**FHY3, Protein FAR-RED ELONGATED HYPOCOTYL 3 in Arabidopsis thaliana [Q9LIE5]**

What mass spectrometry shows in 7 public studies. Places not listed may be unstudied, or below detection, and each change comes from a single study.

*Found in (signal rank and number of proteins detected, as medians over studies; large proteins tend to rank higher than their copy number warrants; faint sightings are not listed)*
root [#3900 of 7300 (2 studies, 3000 to 4800)]

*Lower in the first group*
seeds of Arabidopsis thaliana accession Cvi-0 vs seeds of Arabidopsis thaliana accession Col-0 | Cvi-0 vs Col-0, imbibed seeds, monosomal fraction | 11-fold (n=3)

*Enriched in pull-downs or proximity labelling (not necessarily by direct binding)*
anti-GFP pull-downs from nuclei-enriched extracts of leaves of transgenic Arabidopsis thaliana plants | TRB1-GFP pull-down vs EDS1-GFP background control | quantified only in TRB1-GFP (n=3)
anti-GFP pull-downs from nuclei-enriched extracts of leaves of transgenic Arabidopsis thaliana plants | TRB3-GFP pull-down vs EDS1-GFP background control | quantified only in TRB3-GFP (n=3)
biotin-labelled streptavidin pull-downs from transgenic Arabidopsis thaliana seedlings expressing nuclear TurboID-YFP | histone H2B-TurboID pull-down vs nuclear TurboID-YFP control | 2.5-fold (n=3)
shoots of 3-week-old Arabidopsis thaliana seedlings | 5PCP-InsP5 bead pull-down vs control beads | quantified only in InsP7 analog beads (n=2)
GFP-trap pull-downs from nuclei of Arabidopsis thaliana shoot tissue | AP1 pull-down vs YFP alone | 16-fold (n=3)
GFP-trap pull-downs from nuclei of Arabidopsis thaliana shoot tissue | CHR4 pull-down vs YFP alone | 23-fold (n=3)